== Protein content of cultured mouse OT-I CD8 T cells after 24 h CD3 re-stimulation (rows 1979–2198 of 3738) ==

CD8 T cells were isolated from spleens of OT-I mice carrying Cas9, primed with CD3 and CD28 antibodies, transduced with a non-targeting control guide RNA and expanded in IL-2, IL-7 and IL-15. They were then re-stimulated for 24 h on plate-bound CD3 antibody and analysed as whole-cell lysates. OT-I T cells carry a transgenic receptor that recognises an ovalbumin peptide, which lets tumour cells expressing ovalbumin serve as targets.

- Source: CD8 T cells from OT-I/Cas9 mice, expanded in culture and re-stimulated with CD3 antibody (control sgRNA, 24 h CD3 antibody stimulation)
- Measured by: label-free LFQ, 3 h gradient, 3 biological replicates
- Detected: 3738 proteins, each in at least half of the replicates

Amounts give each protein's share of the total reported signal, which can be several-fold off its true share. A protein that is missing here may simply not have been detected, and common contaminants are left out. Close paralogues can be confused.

symbol,protein id,protein name,amount (ppm),detected in
Map2k3,O09110,Dual specificity mitogen-activated protein kinase kinase 3,31,3/3
Eif1ad,Q3THJ3,Probable RNA-binding protein EIF1AD,31,3/3
Itgb1,P09055,Integrin beta-1,31,3/3
Armc6,Q8BNU0,Armadillo repeat-containing protein 6,31,3/3
Rbm19,Q8R3C6,Probable RNA-binding protein 19,31,3/3
Nek9,Q8K1R7,Serine/threonine-protein kinase Nek9,31,3/3
Dnajc11,Q5U458,DnaJ homolog subfamily C member 11,31,3/3
Sin3a,Q60520,Paired amphipathic helix protein Sin3a,31,3/3
Cd6,Q61003,T-cell differentiation antigen CD6,31,3/3
Stub1,Q9WUD1,E3 ubiquitin-protein ligase CHIP,31,3/3
Exosc7,Q9D0M0,Exosome complex exonuclease RRP42,31,3/3
Lrrc8c,Q8R502,Volume-regulated anion channel subunit LRRC8C,31,3/3
Exoc4,O35382,Exocyst complex component 4,31,3/3
Brd2,Q7JJ13,Bromodomain-containing protein 2,31,3/3
Tmem30a,Q8VEK0,Cell cycle control protein 50A,31,3/3
Dlg1,Q811D0,Disks large homolog 1,31,3/3
Nfu1,Q9QZ23,"NFU1 iron-sulfur cluster scaffold homolog, mitochondrial",31,3/3
Auh,Q9JLZ3,"Methylglutaconyl-CoA hydratase, mitochondrial",31,3/3
Copg2,Q9QXK3,Coatomer subunit gamma-2,31,3/3
Psd4,Q8BLR5,PH and SEC7 domain-containing protein 4,31,3/3
Ube2o,Q6ZPJ3,(E3-independent) E2 ubiquitin-conjugating enzyme UBE2O,31,3/3
Grap,Q9CX99,GRB2-related adapter protein,31,3/3
Sf3b4,Q8QZY9,Splicing factor 3B subunit 4,31,3/3
Golim4,Q8BXA1,Golgi integral membrane protein 4,31,3/3
Ube3a,O08759,Ubiquitin-protein ligase E3A,31,3/3
Sdad1,Q80UZ2,Protein SDA1 homolog,31,3/3
Trim33,Q99PP7,E3 ubiquitin-protein ligase TRIM33,31,3/3
Leo1,Q5XJE5,RNA polymerase-associated protein LEO1,31,3/3
Ppwd1,Q8CEC6,Peptidylprolyl isomerase domain and WD repeat-containing protein 1,31,3/3
Lig3,P97386,DNA ligase 3,31,3/3
Rassf2,Q8BMS9,Ras association domain-containing protein 2,31,3/3
Pafah1b2,Q61206,Platelet-activating factor acetylhydrolase IB subunit alpha2,31,3/3
Ahcyl2,Q68FL4,Putative adenosylhomocysteinase 3,31,3/3
Birc6,O88738,Dual E2 ubiquitin-conjugating enzyme/E3 ubiquitin-protein ligase BIRC6,31,3/3
Ampd2,Q9DBT5,AMP deaminase 2,31,3/3
Clasp2,Q8BRT1,CLIP-associating protein 2,31,3/3
Slc25a24,Q8BMD8,Mitochondrial adenyl nucleotide antiporter SLC25A24,30,3/3
Dhx29,Q6PGC1,ATP-dependent RNA helicase DHX29,30,3/3
Ccdc22,Q9JIG7,Coiled-coil domain-containing protein 22,30,3/3
Csnk2a1,Q60737,Casein kinase II subunit alpha,30,3/3
Sipa1,P46062,Signal-induced proliferation-associated protein 1,30,3/3
Ikbkb,O88351,Inhibitor of nuclear factor kappa-B kinase subunit beta,30,3/3
Iqgap2,Q3UQ44,Ras GTPase-activating-like protein IQGAP2,30,3/3
Acot13,Q9CQR4,Acyl-coenzyme A thioesterase 13,30,3/3
Ctdp1,Q7TSG2,RNA polymerase II subunit A C-terminal domain phosphatase,30,3/3
Kras,P32883,GTPase KRas,30,3/3
Cert1,Q9EQG9,Ceramide transfer protein,30,3/3
Dnajc15,Q78YY6,DnaJ homolog subfamily C member 15,30,3/3
Sh3glb2,Q8R3V5,Endophilin-B2,30,3/3
Ipo4,Q8VI75,Importin-4,30,3/3
Nipbl,Q6KCD5,Nipped-B-like protein,30,3/3
Slamf7,Q8BHK6,SLAM family member 7,30,3/3
Dnph1,Q80VJ3,5-hydroxymethyl-dUMP N-hydrolase,30,3/3
Cnot3,Q8K0V4,CCR4-NOT transcription complex subunit 3,30,3/3
Tsg101,Q61187,Tumor susceptibility gene 101 protein,30,3/3
Psmg1,Q9JK23,Proteasome assembly chaperone 1,30,3/3
Rtf2,Q99K95,Replication termination factor 2,30,3/3
Ldlr,P35951,Low-density lipoprotein receptor,30,3/3
Tigar,Q8BZA9,"Fructose-2,6-bisphosphatase TIGAR",30,3/3
Trmt2a,Q8BNV1,tRNA (uracil-5-)-methyltransferase homolog A,30,3/3
Map4k1,P70218,Mitogen-activated protein kinase kinase kinase kinase 1,30,3/3
Scly,Q9JLI6,Selenocysteine lyase,30,3/3
Exosc2,Q8VBV3,Exosome complex component RRP4,30,3/3
Thoc7,Q7TMY4,THO complex subunit 7 homolog,30,3/3
Dido1,Q8C9B9,Death-inducer obliterator 1,30,3/3
Klhdc4,Q921I2,Kelch domain-containing protein 4,30,3/3
Hadh,Q61425,"Hydroxyacyl-coenzyme A dehydrogenase, mitochondrial",30,3/3
Arrb1,Q8BWG8,Beta-arrestin-1,30,3/3
Vcpip1,Q8CDG3,Deubiquitinating protein VCPIP1,30,3/3
Ndufa10,Q99LC3,"NADH dehydrogenase [ubiquinone] 1 alpha subcomplex subunit 10, mitochondrial",30,3/3
Exosc5,Q9CRA8,Exosome complex component RRP46,30,3/3
Spr,Q64105,Sepiapterin reductase,30,3/3
Cpsf3,Q9QXK7,Cleavage and polyadenylation specificity factor subunit 3,29,3/3
Padi2,Q08642,Protein-arginine deiminase type-2,29,3/3
Pgm3,Q9CYR6,Phosphoacetylglucosamine mutase,29,3/3
Hgs,Q99LI8,Hepatocyte growth factor-regulated tyrosine kinase substrate,29,3/3
Stx7,O70439,Syntaxin-7,29,3/3
Zc3h13,E9Q784,Zinc finger CCCH domain-containing protein 13,29,3/3
Mrpl28,Q9D1B9,Large ribosomal subunit protein bL28m,29,3/3
Ndufs5,Q99LY9,NADH dehydrogenase [ubiquinone] iron-sulfur protein 5,29,3/3
Cenpv,Q9CXS4,Centromere protein V,29,3/3
Tnrc6c,Q3UHC0,Trinucleotide repeat-containing gene 6C protein,29,3/3
Srp19,Q9D7A6,Signal recognition particle 19 kDa protein,29,3/3
Gfus,P23591,GDP-L-fucose synthase,29,3/3
Sec63,Q8VHE0,Translocation protein SEC63 homolog,29,3/3
Ugp2,Q91ZJ5,UTP--glucose-1-phosphate uridylyltransferase,29,3/3
Thumpd3,P97770,tRNA (guanine(6)-N(2))-methyltransferase THUMP3,29,3/3
Wdr12,Q9JJA4,Ribosome biogenesis protein WDR12,29,3/3
Alkbh5,Q3TSG4,RNA demethylase ALKBH5,29,3/3
Ythdf3,Q8BYK6,YTH domain-containing family protein 3,29,3/3
Crmp1,P97427,Dihydropyrimidinase-related protein 1,29,3/3
Cnot1,Q6ZQ08,CCR4-NOT transcription complex subunit 1,29,3/3
Gclc,P97494,Glutamate--cysteine ligase catalytic subunit,29,3/3
Riok1,Q922Q2,Serine/threonine-protein kinase RIO1,29,3/3
Drap1,Q9D6N5,Dr1-associated corepressor,29,3/3
Mre11,Q61216,Double-strand break repair protein MRE11,29,3/3
Ehd4,Q9EQP2,EH domain-containing protein 4,29,3/3
Iws1,Q8C1D8,Protein IWS1 homolog,29,3/3
Gng5,Q80SZ7,Guanine nucleotide-binding protein G(I)/G(S)/G(O) subunit gamma-5,29,3/3
Znf706,Q9D115,Zinc finger protein 706,29,3/3
Iap,P03975,IgE-binding protein,29,3/3
Polr2i,P60898,DNA-directed RNA polymerase II subunit RPB9,29,3/3
Gps1,Q99LD4,COP9 signalosome complex subunit 1,29,3/3
Cd3e,P22646,T-cell surface glycoprotein CD3 epsilon chain,29,3/3
Tsfm,Q9CZR8,"Elongation factor Ts, mitochondrial",29,3/3
Pola1,P33609,DNA polymerase alpha catalytic subunit,29,3/3
Rnf213,E9Q555,E3 ubiquitin-protein ligase RNF213,29,3/3
Camk2d,Q6PHZ2,Calcium/calmodulin-dependent protein kinase type II subunit delta,28,3/3
Nup155,Q99P88,Nuclear pore complex protein Nup155,28,3/3
Slc7a5,Q9Z127,Large neutral amino acids transporter small subunit 1,28,3/3
Slc2a3,P32037,"Solute carrier family 2, facilitated glucose transporter member 3",28,3/3
Eri1,Q7TMF2,3'-5' exoribonuclease 1,28,3/3
Bag2,Q91YN9,BAG family molecular chaperone regulator 2,28,3/3
Pcyt2,Q922E4,Ethanolamine-phosphate cytidylyltransferase,28,3/3
Nelfe,P19426,Negative elongation factor E,28,3/3
Abitram,Q80ZQ9,Protein Abitram,28,3/3
Atp6v1f,Q9D1K2,V-type proton ATPase subunit F,28,3/3
Bod1l,E9Q6J5,Biorientation of chromosomes in cell division protein 1-like 1,28,3/3
Zfand6,Q9DCH6,AN1-type zinc finger protein 6,28,3/3
Hip1,Q8VD75,Huntingtin-interacting protein 1,28,3/3
Ist1,Q9CX00,IST1 homolog,28,3/3
Prp4k,Q61136,Serine/threonine-protein kinase PRP4 homolog,28,3/3
Ppp6c,Q9CQR6,Serine/threonine-protein phosphatase 6 catalytic subunit,28,3/3
Fmr1,P35922,Fragile X messenger ribonucleoprotein 1,28,3/3
Rpe,Q8VEE0,Ribulose-phosphate 3-epimerase,28,3/3
Ppp1cb,P62141,Serine/threonine-protein phosphatase PP1-beta catalytic subunit,28,3/3
Irf2bp2,E9Q1P8,Interferon regulatory factor 2-binding protein 2,28,3/3
Myo9b,Q9QY06,Unconventional myosin-IXb,28,3/3
Dhx30,Q99PU8,ATP-dependent RNA helicase DHX30,28,3/3
Pam16,Q9CQV1,Mitochondrial import inner membrane translocase subunit TIM16,28,3/3
Rbm34,Q8C5L7,RNA-binding protein 34,28,3/3
Rfc2,Q9WUK4,Replication factor C subunit 2,28,3/3
Runx2,Q08775,Runt-related transcription factor 2,27,3/3
Vps4a,Q8VEJ9,Vacuolar protein sorting-associated protein 4A,27,3/3
Acad9,Q8JZN5,"Complex I assembly factor ACAD9, mitochondrial",27,3/3
Pelp1,Q9DBD5,"Proline-, glutamic acid- and leucine-rich protein 1",27,3/3
Rgs3,Q9DC04,Regulator of G-protein signaling 3,27,3/3
Slc16a3,P57787,Monocarboxylate transporter 4,27,3/3
Gng12,Q9DAS9,Guanine nucleotide-binding protein G(I)/G(S)/G(O) subunit gamma-12,27,3/3
Hibadh,Q99L13,"3-hydroxyisobutyrate dehydrogenase, mitochondrial",27,3/3
Xrn1,P97789,5'-3' exoribonuclease 1,27,3/3
Csnk1d,Q9DC28,Casein kinase I isoform delta,27,3/3
Polr2c,P97760,DNA-directed RNA polymerase II subunit RPB3,27,3/3
Ppm1b,P36993,Protein phosphatase 1B,27,3/3
Tfip11,Q9ERA6,Tuftelin-interacting protein 11,27,3/3
Tacc3,Q9JJ11,Transforming acidic coiled-coil-containing protein 3,27,3/3
Cdkn2aip,Q8BI72,CDKN2A-interacting protein,27,3/3
Stk24,Q99KH8,Serine/threonine-protein kinase 24,27,3/3
Parp14,Q2EMV9,Protein mono-ADP-ribosyltransferase PARP14,27,3/3
Babam1,Q3UI43,BRISC and BRCA1-A complex member 1,27,3/3
Mob1a/Mob1b,Q921Y0,MOB kinase activator 1A,27,3/3
Twf1,Q91YR1,Twinfilin-1,27,3/3
Apip,Q9WVQ5,Methylthioribulose-1-phosphate dehydratase,27,3/3
Edc3,Q8K2D3,Enhancer of mRNA-decapping protein 3,27,3/3
Ndufa12,Q7TMF3,NADH dehydrogenase [ubiquinone] 1 alpha subcomplex subunit 12,27,3/3
Polr2l,P62876,"DNA-directed RNA polymerases I, II, and III subunit RPABC5",27,3/3
Nup58,Q8R332,Nucleoporin p58/p45,27,3/3
Ubqln2,Q9QZM0,Ubiquilin-2,27,3/3
Efl1,Q8C0D5,Elongation factor-like GTPase 1,27,3/3
Tgfb1,P04202,Transforming growth factor beta-1 proprotein,27,3/3
Eif2d,Q61211,Eukaryotic translation initiation factor 2D,27,3/3
Eif2b5,Q8CHW4,Translation initiation factor eIF2B subunit epsilon,27,3/3
Gpkow,Q56A08,G-patch domain and KOW motifs-containing protein,27,3/3
Imp4,Q8VHZ7,U3 small nucleolar ribonucleoprotein protein IMP4,27,3/3
Irf2bpl,Q8K3X4,Probable E3 ubiquitin-protein ligase IRF2BPL,26,3/3
Slc25a1,Q8JZU2,"Tricarboxylate transport protein, mitochondrial",26,3/3
Cox7c,P17665,"Cytochrome c oxidase subunit 7C, mitochondrial",26,3/3
Pip4k2a,O70172,Phosphatidylinositol 5-phosphate 4-kinase type-2 alpha,26,3/3
Limd1,Q9QXD8,LIM domain-containing protein 1,26,3/3
Pafah1b3,Q61205,Platelet-activating factor acetylhydrolase IB subunit alpha1,26,3/3
Cip2a,Q8BWY9,Protein CIP2A,26,3/3
Rpap3,Q9D706,RNA polymerase II-associated protein 3,26,3/3
Sirt1,Q923E4,NAD-dependent protein deacetylase sirtuin-1,26,3/3
Chid1,Q922Q9,Chitinase domain-containing protein 1,26,3/3
Lrch3,Q8BVU0,DISP complex protein LRCH3,26,3/3
Ap1b1,O35643,AP-1 complex subunit beta-1,26,3/3
Acsl5,Q8JZR0,Long-chain-fatty-acid--CoA ligase 5,26,3/3
Notch1,Q01705,Neurogenic locus notch homolog protein 1,26,3/3
Mphosph6,Q9D1Q1,M-phase phosphoprotein 6,26,3/3
Rnpep,Q8VCT3,Aminopeptidase B,26,3/3
Mcrip1,Q3UGS4,Mapk-regulated corepressor-interacting protein 1,26,3/3
Ifih1,Q8R5F7,Interferon-induced helicase C domain-containing protein 1,26,3/3
Rwdd1,Q9CQK7,RWD domain-containing protein 1,26,3/3
Kdm3b,Q6ZPY7,Lysine-specific demethylase 3B,26,3/3
Use1,Q9CQ56,Vesicle transport protein USE1,26,3/3
Gosr2,O35166,Golgi SNAP receptor complex member 2,26,3/3
Zw10,O54692,Centromere/kinetochore protein zw10 homolog,26,3/3
Pitpna,P53810,Phosphatidylinositol transfer protein alpha isoform,26,3/3
Abt1,Q9QYL7,Activator of basal transcription 1,26,3/3
Tomm40,Q9QYA2,Mitochondrial import receptor subunit TOM40 homolog,26,3/3
Ythdc1,E9Q5K9,YTH domain-containing protein 1,26,3/3
Gmip,Q6PGG2,GEM-interacting protein,26,3/3
Syap1,Q9D5V6,Synapse-associated protein 1,26,3/3
Jund,P15066,Transcription factor JunD,26,3/3
Fntb,Q8K2I1,Protein farnesyltransferase subunit beta,26,3/3
Golph3,Q9CRA5,Golgi phosphoprotein 3,26,3/3
Fhl2,O70433,Four and a half LIM domains protein 2,26,3/3
Ndufa13,Q9ERS2,NADH dehydrogenase [ubiquinone] 1 alpha subcomplex subunit 13,26,3/3
Gcat,O88986,"2-amino-3-ketobutyrate coenzyme A ligase, mitochondrial",26,3/3
Ap3d1,O54774,AP-3 complex subunit delta-1,26,3/3
Otud6b,Q8K2H2,Deubiquitinase OTUD6B,26,3/3
Lime1,Q9EQR5,Lck-interacting transmembrane adapter 1,26,3/3
Frmd8,Q3UFK8,FERM domain-containing protein 8,26,3/3
Mbd3,Q9Z2D8,Methyl-CpG-binding domain protein 3,26,3/3
Dnajc21,E9Q8D0,DnaJ homolog subfamily C member 21,26,3/3
Pwp2,Q8BU03,Periodic tryptophan protein 2 homolog,26,3/3
Mrpl27,Q99N92,Large ribosomal subunit protein bL27m,26,3/3
Abraxas2,Q3TCJ1,BRISC complex subunit Abraxas 2,25,3/3
Smc6,Q924W5,Structural maintenance of chromosomes protein 6,25,3/3
Pinx1,Q9CZX5,PIN2/TERF1-interacting telomerase inhibitor 1,25,3/3
Pold3,Q9EQ28,DNA polymerase delta subunit 3,25,3/3
Rbx1,P62878,E3 ubiquitin-protein ligase RBX1,25,3/3
Dhx36,Q8VHK9,ATP-dependent DNA/RNA helicase DHX36,25,3/3
Nkx6-1,Q99MA9,Homeobox protein Nkx-6.1,25,2/3
Smarcb1,Q9Z0H3,SWI/SNF-related matrix-associated actin-dependent regulator of chromatin subfamily B member 1,25,3/3
Kpna1,Q60960,Importin subunit alpha-5,25,3/3
Otub1,Q7TQI3,Ubiquitin thioesterase OTUB1,25,3/3
Dpf2,Q61103,Zinc finger protein ubi-d4,25,3/3
Reps1,O54916,RalBP1-associated Eps domain-containing protein 1,25,3/3
Csnk2a2,O54833,Casein kinase II subunit alpha',25,3/3